Title: Gnl1 (Guanine nucleotide-binding protein-like 1) in Rattus norvegicus

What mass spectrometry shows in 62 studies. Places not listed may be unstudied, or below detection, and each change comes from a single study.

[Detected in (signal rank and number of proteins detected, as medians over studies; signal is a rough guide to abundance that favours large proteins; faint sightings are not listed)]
  spermatids  rank 800 of 4200 (1 study)
  spermatocytes  rank 860 of 4300 (1 study)
  blood  rank 550 of 1400 (1 study)
  lateral septum  rank 1000 of 3800 (1 study)
  heart primordium  rank 1400 of 7200 (1 study)
  frontal cortex  rank 1300 of 5800 (2 studies, 1100 to 1500)
  spinal cord  rank 1400 of 5500 (4 studies, 720 to 3400)
  nucleus accumbens  rank 1400 of 5900 (2 studies, 1100 to 1800)
  cerebellar white matter  rank 1400 of 4900 (1 study)
  C6 cells  rank 740 of 1300 (1 study)
  cerebellum molecular layer  rank 1500 of 5100 (1 study)
  neurointermediate lobe of pituitary  rank 1800 of 7400 (2 studies, 1700 to 1900)
  astrocytes  rank 1300 of 3700 (1 study)
  medial amygdala  rank 1400 of 4500 (1 study)
  Sertoli cells  rank 1400 of 4400 (1 study)
  PC12 cells  rank 1300 of 3600 (3 studies, 810 to 1800)
  INS-1E cells  rank 2200 of 10000 (1 study)
  primitive heart tube  rank 2100 of 7100 (1 study)
  INS-1 cells  rank 1800 of 5000 (1 study)
  testis  rank 1400 of 2900 (3 studies, 680 to 1400)
  INS-1 832/13 cells  rank 1500 of 3200 (1 study)
  hippocampus  rank 1900 of 4600 (8 studies, middle half 1700 to 2000)
  kidney  rank 1800 of 4000 (4 studies, 1000 to 2300)
  cortical neurons  rank 1900 of 4700 (1 study)
  brain  rank 1500 of 3000 (6 studies, 670 to 2100)
  cultured neuronal cells  rank 2300 of 6300 (1 study)
  neocortex  rank 1700 of 3300 (1 study)
  trigeminal ganglion  rank 2100 of 4800 (1 study)
  liver  rank 1900 of 3800 (6 studies, 1200 to 2400)
  ovary  rank 1700 of 2400 (1 study)
  lung  rank 3000 of 7600 (2 studies, 2700 to 3200)
  kidney tubules  rank 2600 of 5900 (1 study)
  cardiac fibroblasts  rank 1900 of 2800 (1 study)
  heart left ventricle  rank 1900 of 2800 (1 study)
  glomerulus  rank 2900 of 6200 (1 study)
  heart  rank 2800 of 5500 (4 studies, 1300 to 3600)
  medial prefrontal cortex  rank 2700 of 4500 (1 study)
  bone marrow mesenchymal stromal cells  rank 3500 of 7300 (1 study)
  right atrium  rank 3200 of 5700 (1 study)
  left atrium  rank 3200 of 5600 (1 study)
  cardiomyocytes  rank 3300 of 5500 (1 study)
  left ventricle  rank 3300 of 5400 (1 study)
  submandibular gland  rank 3100 of 4700 (1 study)
  right ventricle  rank 3500 of 5300 (1 study)
  NR8383 cells  rank 3900 of 6000 (1 study)

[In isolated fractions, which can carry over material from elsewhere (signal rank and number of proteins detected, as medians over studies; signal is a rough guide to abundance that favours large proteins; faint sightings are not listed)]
  INS-1E cells, cytoplasm  rank 910 of 6800 (1 study)
  frontal cortex, synaptosomes  rank 1700 of 6700 (1 study)

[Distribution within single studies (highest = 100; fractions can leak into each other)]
  testis 100, kidney 51, lung 36, skeletal muscle 14
  fractions of INS-1E cells: cytoplasm 100, whole 26, nucleus 3, membranes 2

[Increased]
  membrane-enriched fraction of rat L6 myoblast cell line differentiated into myotubes | 3 days of differentiation vs undifferentiated myoblasts | 1.5x (n=3)
  membrane-enriched fraction of rat L6 myoblast cell line differentiated into myotubes | 7-day myotubes vs undifferentiated myoblasts | 2x (n=3)
  neonatal rat ventricular myocytes in culture | Tbx18 transduction vs GFP transduction | 1.4x (n=5)

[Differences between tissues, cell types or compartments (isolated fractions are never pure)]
  Rattus norvegicus INS-1E cells | cytoplasm vs total lysate | 2.9x higher (n=3)
  Rattus norvegicus INS-1E cells | membrane fraction vs total lysate | 15x lower (n=3)
  Rattus norvegicus INS-1E cells | nucleus vs total lysate | 8.3x lower (n=3)
  Rattus norvegicus | liver vs brain | 2.6x lower (n=8, technical repeats)
  Rattus norvegicus | lung vs kidney | 1.5x lower (n=4)
  Rattus norvegicus | leg muscle vs kidney | 3.5x lower (n=4)
  Rattus norvegicus | testis vs liver, both fresh frozen | 2.6x higher (n=4)
  Rattus norvegicus | testis vs kidney | 2x higher (n=4)

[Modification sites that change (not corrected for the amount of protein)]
  S32 and/or S34 phosphorylation (Q6MG06): differentiated rat L6 myotubes | hyperosmotic stress vs untreated | 1.9x lower (n=3)
  S33 phosphorylation (Q6MG06): differentiated rat L6 myotubes | hyperosmotic stress vs untreated | 2.5x lower (n=3)
  S68 phosphorylation (Q6MG06): differentiated rat L6 myotubes | thapsigargin vs untreated | 14x higher (n=4)